# PP_3237, Universal stress protein family, Pseudomonas putida

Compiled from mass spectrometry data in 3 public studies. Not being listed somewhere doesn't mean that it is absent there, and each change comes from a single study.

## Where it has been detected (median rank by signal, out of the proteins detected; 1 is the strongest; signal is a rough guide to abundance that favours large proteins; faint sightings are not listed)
  cultured cells: #1400 of 2600 (3 studies, 950 to 1600)

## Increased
  24 h vs 8 h in deepwell plates, in Pseudomonas putida KT2440 engineered strain 2595: 1.9-fold (n=3)
  48 h vs 8 h in deepwell plates, in Pseudomonas putida KT2440 engineered strain 2595: 2.2-fold (n=3)
  24 h vs 8 h in tubes, in Pseudomonas putida KT2440 engineered strain 2595: 3.6-fold (n=3)
  48 h vs 8 h in tubes, in Pseudomonas putida KT2440 engineered strain 2595: 5.7-fold (n=3)

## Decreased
  0.5 uM PQQ vs DMSO, start-phase culture, in Pseudomonas putida KT2440 cells: 1.7-fold (n=4)
  50 uM PQQ vs DMSO, start-phase culture, in Pseudomonas putida KT2440 cells: 2.1-fold (n=4)